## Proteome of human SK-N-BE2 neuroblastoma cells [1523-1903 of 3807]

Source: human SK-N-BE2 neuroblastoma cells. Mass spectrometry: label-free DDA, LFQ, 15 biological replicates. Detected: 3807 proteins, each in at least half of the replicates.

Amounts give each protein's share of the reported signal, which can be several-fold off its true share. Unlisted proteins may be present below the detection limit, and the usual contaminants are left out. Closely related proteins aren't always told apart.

LYAR (Cell growth-regulating nucleolar protein): 68 ppm; ATP5MK (ATP synthase F(0) complex subunit k, mitochondrial): 68 ppm; MAT2B (Methionine adenosyltransferase 2 subunit beta): 68 ppm; MRPS23 (Small ribosomal subunit protein mS23): 68 ppm; CHAF1B (Chromatin assembly factor 1 subunit B): 68 ppm; NUDT1 (Oxidized purine nucleoside triphosphate hydrolase): 68 ppm; EPB41 (Protein 4.1): 68 ppm; PRPF38A (Pre-mRNA-splicing factor 38A): 68 ppm; STAU1 (Double-stranded RNA-binding protein Staufen homolog 1): 68 ppm; PPP1R9B (Neurabin-2): 67 ppm; NCKAP1 (Nck-associated protein 1): 67 ppm; UBE2T (Ubiquitin-conjugating enzyme E2 T): 67 ppm; OCIAD2 (OCIA domain-containing protein 2): 67 ppm; TNPO2 (Transportin-2): 67 ppm; MRPL46 (Large ribosomal subunit protein mL46): 67 ppm; MRPS35 (Small ribosomal subunit protein mS35): 67 ppm; RAB8A (Ras-related protein Rab-8A): 67 ppm; CDK7 (Cyclin-dependent kinase 7): 67 ppm, found in 9 of 15; RPL37A (Large ribosomal subunit protein eL43): 66 ppm; MLLT11 (Protein AF1q): 66 ppm, found in 13 of 15.
RBM22 (Pre-mRNA-splicing factor RBM22): 66 ppm; AHCTF1 (Protein ELYS): 66 ppm; CDC73 (Parafibromin): 66 ppm; HSPA13 (Heat shock 70 kDa protein 13): 66 ppm; PTK7 (Inactive tyrosine-protein kinase 7): 66 ppm; CHGA (Chromogranin-A): 66 ppm; ARHGEF2 (Rho guanine nucleotide exchange factor 2): 66 ppm; CARS1 (Cysteine--tRNA ligase, cytoplasmic): 65 ppm; NCBP3 (Nuclear cap-binding protein subunit 3): 65 ppm; MYO5A (Unconventional myosin-Va): 65 ppm, found in 12 of 15; NOC3L (Nucleolar complex protein 3 homolog): 65 ppm; MTX2 (Metaxin-2): 65 ppm; MMUT (Methylmalonyl-CoA mutase, mitochondrial): 65 ppm; MAK16 (Protein MAK16 homolog): 65 ppm; KIF1A (Kinesin-like protein KIF1A): 65 ppm; GNAI3 (Guanine nucleotide-binding protein G(i) subunit alpha-3): 65 ppm; EIF2B2 (Translation initiation factor eIF2B subunit beta): 64 ppm; SCFD1 (Sec1 family domain-containing protein 1): 64 ppm; RRP15 (RRP15-like protein): 64 ppm; MRPS5 (Small ribosomal subunit protein uS5m): 64 ppm.
PPP3CA (Protein phosphatase 3 catalytic subunit alpha): 64 ppm; EIF3K (Eukaryotic translation initiation factor 3 subunit K): 64 ppm; VTA1 (Vacuolar protein sorting-associated protein VTA1 homolog): 64 ppm; NHLRC2 (NHL repeat-containing protein 2): 64 ppm; CNOT9 (CCR4-NOT transcription complex subunit 9): 64 ppm, found in 14 of 15; MPHOSPH10 (U3 small nucleolar ribonucleoprotein protein MPP10): 64 ppm; DNTTIP2 (Deoxynucleotidyltransferase terminal-interacting protein 2): 64 ppm; DPF2 (Zinc finger protein ubi-d4): 64 ppm; PWP1 (Periodic tryptophan protein 1 homolog): 64 ppm; SNX27 (Sorting nexin-27): 64 ppm; GTF3C2 (General transcription factor 3C polypeptide 2): 63 ppm; RAP1GDS1 (Rap1 GTPase-GDP dissociation stimulator 1): 63 ppm; NCAPG (Condensin complex subunit 3): 63 ppm; CLPX (ATP-dependent clpX-like chaperone, mitochondrial): 63 ppm; CSTF3 (Cleavage stimulation factor subunit 3): 63 ppm; NOP10 (H/ACA ribonucleoprotein complex subunit 3): 63 ppm; CHMP4B (Charged multivesicular body protein 4b): 63 ppm; PRPF31 (U4/U6 small nuclear ribonucleoprotein Prp31): 63 ppm; COPS3 (COP9 signalosome complex subunit 3): 63 ppm; NOL9 (Polynucleotide 5'-hydroxyl-kinase NOL9): 63 ppm.
MCCC2 (Methylcrotonoyl-CoA carboxylase beta chain, mitochondrial): 62 ppm; TBCB (Tubulin-folding cofactor B): 62 ppm; PIR (Pirin): 62 ppm; THOC1 (THO complex subunit 1): 62 ppm; PSME2 (Proteasome activator complex subunit 2): 62 ppm; MRPS17 (Small ribosomal subunit protein uS17m): 62 ppm; MRPL19 (Large ribosomal subunit protein bL19m): 62 ppm; TBL1XR1 (F-box-like/WD repeat-containing protein TBL1XR1): 62 ppm; FRG1 (Protein FRG1): 62 ppm; POR (NADPH--cytochrome P450 reductase): 62 ppm; BCKDK (Branched-chain alpha-ketoacid dehydrogenase kinase): 62 ppm; CWC15 (Spliceosome-associated protein CWC15 homolog): 62 ppm; RPL36A (Large ribosomal subunit protein eL42): 62 ppm; CSNK1A1 (Casein kinase I isoform alpha): 62 ppm; CLNS1A (Methylosome subunit pICln): 62 ppm; ZC3H18 (Zinc finger CCCH domain-containing protein 18): 62 ppm; DENR (Density-regulated protein): 61 ppm; NIF3L1 (NIF3-like protein 1): 61 ppm; LYPLA1 (Acyl-protein thioesterase 1): 61 ppm; CHCHD3 (MICOS complex subunit MIC19): 61 ppm.
SREK1 (Splicing regulatory glutamine/lysine-rich protein 1): 61 ppm; FABP6 (Gastrotropin): 61 ppm; AKAP8 (A-kinase anchor protein 8): 61 ppm; FAF2 (FAS-associated factor 2): 61 ppm; MAP3K20 (Mitogen-activated protein kinase kinase kinase 20): 61 ppm, found in 14 of 15; BLVRA (Biliverdin reductase A): 61 ppm; OSBPL8 (Oxysterol-binding protein-related protein 8): 61 ppm; PBRM1 (Protein polybromo-1): 61 ppm; HIBADH (3-hydroxyisobutyrate dehydrogenase, mitochondrial): 60 ppm; SKIC8 (Superkiller complex protein 8): 60 ppm; OPA1 (Dynamin-like GTPase OPA1, mitochondrial): 60 ppm; UQCRQ (Cytochrome b-c1 complex subunit 8): 60 ppm; ENOPH1 (Enolase-phosphatase E1): 60 ppm; DIABLO (Diablo IAP-binding mitochondrial protein): 60 ppm; DHFR (Dihydrofolate reductase): 60 ppm; CYC1 (Cytochrome c1, heme protein, mitochondrial): 60 ppm; MESD (LRP chaperone MESD): 60 ppm; PDCD10 (Programmed cell death protein 10): 60 ppm; ATP6V1H (V-type proton ATPase subunit H): 60 ppm; KRR1 (KRR1 small subunit processome component homolog): 60 ppm.
SPCS3 (Signal peptidase complex subunit 3): 60 ppm, found in 14 of 15; TXNDC12 (Thioredoxin domain-containing protein 12): 60 ppm; P4HA1 (Prolyl 4-hydroxylase subunit alpha-1): 60 ppm; UFD1 (Ubiquitin recognition factor in ER-associated degradation protein 1): 59 ppm; CDKN2AIP (CDKN2A-interacting protein): 59 ppm; SMARCD1 (SWI/SNF-related matrix-associated actin-dependent regulator of chromatin subfamily D member 1): 59 ppm; CADM1 (Cell adhesion molecule 1): 59 ppm; DNAJC2 (DnaJ homolog subfamily C member 2): 59 ppm; DHX37 (Probable ATP-dependent RNA helicase DHX37): 59 ppm; NCLN (BOS complex subunit NCLN): 59 ppm; PTPA (Serine/threonine-protein phosphatase 2A activator): 59 ppm; CPVL (Probable serine carboxypeptidase CPVL): 59 ppm; IMPDH1 (Inosine-5'-monophosphate dehydrogenase 1): 59 ppm; TPM1 (Tropomyosin alpha-1 chain): 59 ppm; CFL2 (Cofilin-2): 59 ppm; RBM19 (Probable RNA-binding protein 19): 58 ppm; BCKDHA (2-oxoisovalerate dehydrogenase subunit alpha, mitochondrial): 58 ppm; NHP2 (H/ACA ribonucleoprotein complex subunit 2): 58 ppm; CTR9 (RNA polymerase-associated protein CTR9 homolog): 58 ppm; GORASP2 (Golgi reassembly-stacking protein 2): 58 ppm.
TIMM50 (Mitochondrial import inner membrane translocase subunit TIM50): 58 ppm; MRPL39 (Large ribosomal subunit protein mL39): 58 ppm; NDUFA4 (Cytochrome c oxidase subunit NDUFA4): 58 ppm; PAPOLA (Poly(A) polymerase alpha): 58 ppm; ECPAS (Proteasome adapter and scaffold protein ECM29): 58 ppm; TXNDC17 (Thioredoxin domain-containing protein 17): 58 ppm; CPSF1 (Cleavage and polyadenylation specificity factor subunit 1): 58 ppm; NIP7 (60S ribosome subunit biogenesis protein NIP7 homolog): 58 ppm; ADD2 (Beta-adducin): 58 ppm; GAA (Lysosomal alpha-glucosidase): 58 ppm; NUBP2 (Cytosolic Fe-S cluster assembly factor NUBP2): 58 ppm, found in 12 of 15; NEFH (Neurofilament heavy polypeptide): 58 ppm; NUP160 (Nuclear pore complex protein Nup160): 58 ppm; SUZ12 (Polycomb protein SUZ12): 57 ppm; IFIT5 (Interferon-induced protein with tetratricopeptide repeats 5): 57 ppm; TERF2 (Telomeric repeat-binding factor 2): 57 ppm; SH3GL1 (Endophilin-A2): 57 ppm; NAXE (NAD(P)H-hydrate epimerase): 57 ppm; FIS1 (Mitochondrial fission 1 protein): 57 ppm; PPP1CC (Serine/threonine-protein phosphatase PP1-gamma catalytic subunit): 57 ppm.
NELFA (Negative elongation factor A): 57 ppm; RBM27 (RNA-binding protein 27): 57 ppm; REEP5 (Receptor expression-enhancing protein 5): 57 ppm; SCAF4 (SR-related and CTD-associated factor 4): 57 ppm; SEH1L (Nucleoporin SEH1): 57 ppm; TECR (Very-long-chain enoyl-CoA reductase): 57 ppm; PPIH (Peptidyl-prolyl cis-trans isomerase H): 57 ppm; SUCLG2 (Succinate--CoA ligase [GDP-forming] subunit beta, mitochondrial): 57 ppm; PAXBP1 (PAX3- and PAX7-binding protein 1): 57 ppm; SMARCB1 (SWI/SNF-related matrix-associated actin-dependent regulator of chromatin subfamily B member 1): 57 ppm; MRPS2 (Small ribosomal subunit protein uS2m): 57 ppm, found in 14 of 15; LAMTOR1 (Ragulator complex protein LAMTOR1): 57 ppm; MRPS34 (Small ribosomal subunit protein mS34): 57 ppm; CSNK2A2 (Casein kinase II subunit alpha'): 56 ppm; SURF4 (Surfeit locus protein 4): 56 ppm; MRPL49 (Large ribosomal subunit protein mL49): 56 ppm; CUL2 (Cullin-2): 56 ppm; DIAPH1 (Protein diaphanous homolog 1): 56 ppm; DNAJC11 (DnaJ homolog subfamily C member 11): 56 ppm; NOL10 (Nucleolar protein 10): 56 ppm.
KPNA4 (Importin subunit alpha-3): 56 ppm; GNA11 (Guanine nucleotide-binding protein subunit alpha-11): 56 ppm; BPHL (Serine hydrolase BPHL): 56 ppm; CZIB (CXXC motif containing zinc binding protein): 56 ppm; TSFM (Elongation factor Ts, mitochondrial): 56 ppm; CAMK4 (Calcium/calmodulin-dependent protein kinase type IV): 56 ppm; CCDC137 (Coiled-coil domain-containing protein 137): 55 ppm; IMPA1 (Inositol monophosphatase 1): 55 ppm; POLR2C (DNA-directed RNA polymerase II subunit RPB3): 55 ppm; TIPRL (TIP41-like protein): 55 ppm; S100A6 (Protein S100-A6): 55 ppm, found in 14 of 15; HIKESHI (Protein Hikeshi): 55 ppm; PCM1 (Pericentriolar material 1 protein): 55 ppm; KHDRBS3 (KH domain-containing, RNA-binding, signal transduction-associated protein 3): 55 ppm; CNOT10 (CCR4-NOT transcription complex subunit 10): 55 ppm, found in 14 of 15; QPRT (Nicotinate-nucleotide pyrophosphorylase [carboxylating]): 54 ppm; EBP (3-beta-hydroxysteroid-Delta(8),Delta(7)-isomerase): 54 ppm; CD99 (CD99 antigen): 54 ppm; LAS1L (Ribosomal biogenesis protein LAS1L): 54 ppm; MRPL11 (Large ribosomal subunit protein uL11m): 54 ppm.
CARM1 (Histone-arginine methyltransferase CARM1): 54 ppm; EXOSC9 (Exosome complex component RRP45): 54 ppm; CRIP2 (Cysteine-rich protein 2): 54 ppm; VAMP3 (Vesicle-associated membrane protein 3): 54 ppm; PPHLN1 (Periphilin-1): 54 ppm; MEIS2 (Homeobox protein Meis2): 54 ppm; PMPCB (Mitochondrial-processing peptidase subunit beta): 54 ppm; ARL6IP5 (PRA1 family protein 3): 53 ppm; CPNE8 (Copine-8): 53 ppm; VGF (Neurosecretory protein VGF): 53 ppm; CAT (Catalase): 53 ppm; PPP1R10 (Serine/threonine-protein phosphatase 1 regulatory subunit 10): 53 ppm; GTF3C5 (General transcription factor 3C polypeptide 5): 53 ppm; TOX4 (TOX high mobility group box family member 4): 53 ppm; VSNL1 (Visinin-like protein 1): 53 ppm; ECH1 (Delta(3,5)-Delta(2,4)-dienoyl-CoA isomerase, mitochondrial): 53 ppm; ZW10 (Centromere/kinetochore protein zw10 homolog): 53 ppm; SLC25A4 (ADP/ATP translocase 1): 53 ppm; GRHPR (Glyoxylate reductase/hydroxypyruvate reductase): 53 ppm; RHEB (GTP-binding protein Rheb): 53 ppm.
MRPL4 (Large ribosomal subunit protein uL4m): 52 ppm; PPP6R3 (Serine/threonine-protein phosphatase 6 regulatory subunit 3): 52 ppm; POLR1A (DNA-directed RNA polymerase I subunit RPA1): 52 ppm; CYP51A1 (Lanosterol 14-alpha demethylase): 52 ppm; ACSL4 (Long-chain-fatty-acid--CoA ligase 4): 52 ppm; KIF4A (Chromosome-associated kinesin KIF4A): 52 ppm; AP3B1 (AP-3 complex subunit beta-1): 52 ppm; DCLK1 (Serine/threonine-protein kinase DCLK1): 52 ppm; UFM1 (Ubiquitin-fold modifier 1): 52 ppm; C11orf98 (Uncharacterized protein C11orf98): 52 ppm; TMEM33 (Transmembrane protein 33): 52 ppm; ARPC5 (Actin-related protein 2/3 complex subunit 5): 52 ppm; FADS1 (Acyl-CoA (8-3)-desaturase): 52 ppm; UGP2 (UTP--glucose-1-phosphate uridylyltransferase): 51 ppm; GOLGA2 (Golgin subfamily A member 2): 51 ppm; SYNPO2 (Synaptopodin-2): 51 ppm; PPT1 (Palmitoyl-protein thioesterase 1): 51 ppm; HSPA4L (Heat shock 70 kDa protein 4L): 51 ppm; CKS1B (Cyclin-dependent kinases regulatory subunit 1): 51 ppm; ARHGAP35 (Rho GTPase-activating protein 35): 51 ppm, found in 14 of 15.
CDK5RAP3 (CDK5 regulatory subunit-associated protein 3): 51 ppm; DHX38 (Pre-mRNA-splicing factor ATP-dependent RNA helicase PRP16): 51 ppm; CSTF2 (Cleavage stimulation factor subunit 2): 51 ppm; MRPL9 (Large ribosomal subunit protein bL9m): 51 ppm; TMED2 (Transmembrane emp24 domain-containing protein 2): 51 ppm; MRPL18 (Large ribosomal subunit protein uL18m): 51 ppm; TBCD (Tubulin-specific chaperone D): 51 ppm; DCTN4 (Dynactin subunit 4): 51 ppm; NUP210 (Nuclear pore membrane glycoprotein 210): 51 ppm; TIAL1 (Nucleolysin TIAR): 51 ppm; CSTF1 (Cleavage stimulation factor subunit 1): 51 ppm; UBLCP1 (Ubiquitin-like domain-containing CTD phosphatase 1): 51 ppm; SRSF5 (Serine/arginine-rich splicing factor 5): 51 ppm; AURKB (Aurora kinase B): 51 ppm; UTP6 (U3 small nucleolar RNA-associated protein 6 homolog): 50 ppm; DDX49 (Probable ATP-dependent RNA helicase DDX49): 50 ppm; HDGFL3 (Hepatoma-derived growth factor-related protein 3): 50 ppm; NUP85 (Nuclear pore complex protein Nup85): 50 ppm; SEC61B (Protein transport protein Sec61 subunit beta): 50 ppm; CISD2 (CDGSH iron-sulfur domain-containing protein 2): 50 ppm.
HGS (Hepatocyte growth factor-regulated tyrosine kinase substrate): 50 ppm; XPO7 (Exportin-7): 50 ppm; SUN2 (SUN domain-containing protein 2): 50 ppm; GNG5 (Guanine nucleotide-binding protein G(I)/G(S)/G(O) subunit gamma-5): 50 ppm, found in 13 of 15; PRKAR1A (cAMP-dependent protein kinase type I-alpha regulatory subunit): 50 ppm; NUP43 (Nucleoporin Nup43): 50 ppm; GDAP1L1 (Ganglioside-induced differentiation-associated protein 1-like 1): 50 ppm; YARS2 (Tyrosine--tRNA ligase, mitochondrial): 50 ppm; PSME3IP1 (PSME3-interacting protein): 49 ppm; NOVA2 (RNA-binding protein Nova-2): 49 ppm, found in 13 of 15; PRCC (Proline-rich protein PRCC): 49 ppm; NCAPH (Condensin complex subunit 2): 49 ppm; AP3M1 (AP-3 complex subunit mu-1): 49 ppm; KIF22 (Kinesin-like protein KIF22): 49 ppm; IWS1 (Protein IWS1 homolog): 49 ppm; TMA16 (Translation machinery-associated protein 16): 49 ppm; ALDH9A1 (4-trimethylaminobutyraldehyde dehydrogenase): 49 ppm; CNOT2 (CCR4-NOT transcription complex subunit 2): 49 ppm, found in 14 of 15; ENY2 (Transcription and mRNA export factor ENY2): 49 ppm; SMARCAD1 (SWI/SNF-related matrix-associated actin-dependent regulator of chromatin subfamily A containing DEAD/H box 1): 49 ppm.
NDUFA10 (NADH dehydrogenase [ubiquinone] 1 alpha subcomplex subunit 10, mitochondrial): 49 ppm; CDK5 (Cyclin-dependent kinase 5): 49 ppm; RFC1 (Replication factor C subunit 1): 49 ppm; ALDH3A2 (Aldehyde dehydrogenase family 3 member A2): 49 ppm; CERS2 (Ceramide synthase 2): 48 ppm; TATDN1 (Deoxyribonuclease TATDN1): 48 ppm, found in 14 of 15; RBBP5 (Retinoblastoma-binding protein 5): 48 ppm; UBE2K (Ubiquitin-conjugating enzyme E2 K): 48 ppm; CUL4B (Cullin-4B): 48 ppm; SBDS (Ribosome maturation protein SBDS): 48 ppm; SLC16A1 (Monocarboxylate transporter 1): 48 ppm; PFKL (ATP-dependent 6-phosphofructokinase, liver type): 48 ppm; ATP5ME (ATP synthase F(0) complex subunit e, mitochondrial): 48 ppm; MRPL58 (Large ribosomal subunit protein mL62): 48 ppm; ATP6V0A1 (V-type proton ATPase 116 kDa subunit a 1): 48 ppm; HSPA14 (Heat shock 70 kDa protein 14): 48 ppm; DYNC1LI1 (Cytoplasmic dynein 1 light intermediate chain 1): 48 ppm; PICALM (Phosphatidylinositol-binding clathrin assembly protein): 48 ppm; CDH2 (Cadherin-2): 48 ppm; MAD2L1 (Mitotic spindle assembly checkpoint protein MAD2A): 47 ppm.
FAHD1 (Oxaloacetate tautomerase FAHD1, mitochondrial): 47 ppm; MRI1 (Methylthioribose-1-phosphate isomerase): 47 ppm; HBS1L (HBS1-like protein): 47 ppm; DDX52 (Probable ATP-dependent RNA helicase DDX52): 47 ppm; INTS3 (Integrator complex subunit 3): 47 ppm; EIF2B5 (Translation initiation factor eIF2B subunit epsilon): 47 ppm; STK39 (STE20/SPS1-related proline-alanine-rich protein kinase): 47 ppm; AGO2 (Protein argonaute-2): 47 ppm; ACAD9 (Complex I assembly factor ACAD9, mitochondrial): 47 ppm; PDXP (Chronophin): 47 ppm; NDUFA12 (NADH dehydrogenase [ubiquinone] 1 alpha subcomplex subunit 12): 47 ppm; XPOT (Exportin-T): 47 ppm; DYNLT1 (Dynein light chain Tctex-type 1): 47 ppm; STK26 (Serine/threonine-protein kinase 26): 47 ppm; FYTTD1 (UAP56-interacting factor): 47 ppm, found in 14 of 15; CBX8 (Chromobox protein homolog 8): 47 ppm; BUD31 (Protein BUD31 homolog): 46 ppm; COPS6 (COP9 signalosome complex subunit 6): 46 ppm; WRNIP1 (ATPase WRNIP1): 46 ppm; GPSM1 (G-protein-signaling modulator 1): 46 ppm.
TXLNA (Alpha-taxilin): 46 ppm; ZC3H4 (Zinc finger CCCH domain-containing protein 4): 46 ppm; NOC4L (Nucleolar complex protein 4 homolog): 46 ppm; FAM50A (Protein FAM50A): 46 ppm; HPF1 (Histone PARylation factor 1): 46 ppm; CNPY3 (Protein canopy homolog 3): 46 ppm; HAGH (Hydroxyacylglutathione hydrolase, mitochondrial): 46 ppm; NDUFS8 (NADH dehydrogenase [ubiquinone] iron-sulfur protein 8, mitochondrial): 46 ppm; SMARCD2 (SWI/SNF-related matrix-associated actin-dependent regulator of chromatin subfamily D member 2): 46 ppm; EXOSC3 (Exosome complex component RRP40): 46 ppm; MYO1C (Unconventional myosin-Ic): 46 ppm; GNG2 (Guanine nucleotide-binding protein G(I)/G(S)/G(O) subunit gamma-2): 46 ppm; RNMT (mRNA cap guanine-N(7) methyltransferase): 46 ppm; PDLIM5 (PDZ and LIM domain protein 5): 46 ppm; TOMM7 (Mitochondrial import receptor subunit TOM7 homolog): 46 ppm, found in 14 of 15; CDK2AP1 (Cyclin-dependent kinase 2-associated protein 1): 46 ppm; KDM3B (Lysine-specific demethylase 3B): 46 ppm; BROX (BRO1 domain-containing protein BROX): 46 ppm; NARS2 (Asparaginyl-tRNA synthetase): 45 ppm; YEATS4 (YEATS domain-containing protein 4): 45 ppm.
MRPS7 (Small ribosomal subunit protein uS7m): 45 ppm; PGM1 (Phosphoglucomutase-1): 45 ppm; DIS3 (Exosome complex exonuclease RRP44): 45 ppm; PLOD1 (Procollagen-lysine,2-oxoglutarate 5-dioxygenase 1): 45 ppm; MECP2 (Methyl-CpG-binding protein 2): 45 ppm; PPID (Peptidyl-prolyl cis-trans isomerase D): 45 ppm, found in 14 of 15; UBE3A (Ubiquitin-protein ligase E3A): 45 ppm; PINX1/SOX7 (PIN2/TERF1-interacting telomerase inhibitor 1): 45 ppm; DIP2B (Disco-interacting protein 2 homolog B): 45 ppm; PTPN1 (Tyrosine-protein phosphatase non-receptor type 1): 45 ppm; FNBP4 (Formin-binding protein 4): 45 ppm; RAB3GAP2 (Rab3 GTPase-activating protein non-catalytic subunit): 45 ppm; CPSF2 (Cleavage and polyadenylation specificity factor subunit 2): 45 ppm; UBE2O ((E3-independent) E2 ubiquitin-conjugating enzyme): 45 ppm; TMED9 (Transmembrane emp24 domain-containing protein 9): 45 ppm; SMNDC1 (Survival of motor neuron-related-splicing factor 30): 45 ppm; PYM1 (Partner of Y14 and mago): 45 ppm; CHID1 (Chitinase domain-containing protein 1): 45 ppm; SNAP25 (Synaptosomal-associated protein 25): 45 ppm; MDP1 (Magnesium-dependent phosphatase 1): 45 ppm.
SPCS1 (Signal peptidase complex subunit 1): 44 ppm; LMAN2 (Vesicular integral-membrane protein VIP36): 44 ppm; ASAP1 (Arf-GAP with SH3 domain, ANK repeat and PH domain-containing protein 1): 44 ppm; KLC2 (Kinesin light chain 2): 44 ppm; DHX36 (ATP-dependent DNA/RNA helicase DHX36): 44 ppm; RBPJ (Recombining binding protein suppressor of hairless): 44 ppm; GPKOW (G-patch domain and KOW motifs-containing protein): 44 ppm; EPS15L1 (Epidermal growth factor receptor substrate 15-like 1): 44 ppm; ATP1B3 (Sodium/potassium-transporting ATPase subunit beta-3): 44 ppm; PHPT1 (14 kDa phosphohistidine phosphatase): 44 ppm; RBM6 (RNA-binding protein 6): 44 ppm, found in 8 of 15; PRKACA (cAMP-dependent protein kinase catalytic subunit alpha): 44 ppm, found in 14 of 15; SNX6 (Sorting nexin-6): 44 ppm; VPS4A (Vacuolar protein sorting-associated protein 4A): 44 ppm; SYT1 (Synaptotagmin-1): 44 ppm; MACROD1 (ADP-ribose glycohydrolase MACROD1): 44 ppm; LGALS3BP (Galectin-3-binding protein): 44 ppm; RPRD2 (Regulation of nuclear pre-mRNA domain-containing protein 2): 44 ppm; RRM2 (Ribonucleoside-diphosphate reductase subunit M2): 44 ppm; WTAP (Pre-mRNA-splicing regulator WTAP): 44 ppm.
GBA1 (Lysosomal acid glucosylceramidase): 44 ppm; PLS1 (Plastin-1): 44 ppm; SCRIB (Protein scribble homolog): 44 ppm; ACOT13 (Acyl-coenzyme A thioesterase 13): 43 ppm; GLUL (Glutamine synthetase): 43 ppm; NSD3 (Histone-lysine N-methyltransferase NSD3): 43 ppm; PREB (Guanine nucleotide-exchange factor SEC12): 43 ppm; SFSWAP (Splicing factor, suppressor of white-apricot homolog): 43 ppm, found in 14 of 15; FANCI (Fanconi anemia group I protein): 43 ppm; FLOT2 (Flotillin-2): 43 ppm; UROD (Uroporphyrinogen decarboxylase): 43 ppm, found in 14 of 15; TMOD2 (Tropomodulin-2): 43 ppm; IMP4 (U3 small nucleolar ribonucleoprotein protein IMP4): 43 ppm; RNF169 (E3 ubiquitin-protein ligase RNF169): 43 ppm, found in 9 of 15; TRIO (Triple functional domain protein): 43 ppm; SPEN (Msx2-interacting protein): 42 ppm; TUBG1/TUBG2 (Tubulin gamma-1 chain): 42 ppm; ANXA11 (Annexin A11): 42 ppm; COX7C (Cytochrome c oxidase subunit 7C, mitochondrial): 42 ppm; PPP1R12A (Protein phosphatase 1 regulatory subunit 12A): 42 ppm.
ADRM1 (Proteasomal ubiquitin receptor ADRM1): 42 ppm.